# Pseudomonas aeruginosa PA14_52060 (Dehydrogenase)

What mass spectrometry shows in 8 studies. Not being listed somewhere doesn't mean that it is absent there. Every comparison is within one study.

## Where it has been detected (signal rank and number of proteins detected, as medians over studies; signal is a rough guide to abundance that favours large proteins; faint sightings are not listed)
- pellicle biofilm [#200 of 1800 (1 study)]
- cultured cells [#420 of 2600 (7 studies, 300 to 1000)]

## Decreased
- Pseudomonas aeruginosa PA14 cultures | SsoPox W263I lactonase vs inactive SsoPox 5A8 | 2.9× (n=4)
- Pseudomonas aeruginosa PA14 cultures | GcL lactonase vs inactive SsoPox 5A8 | 4.3× (n=4)
- Pseudomonas aeruginosa PA14 cultures | SsoPox W263I plus GcL lactonases vs inactive SsoPox 5A8 | 2.1× (n=4)
- Pseudomonas aeruginosa UCBPP-PA14 cells in MOPS minimal medium | nutrient-replete growth vs 48 h nitrogen starvation | 2.1× (n=4)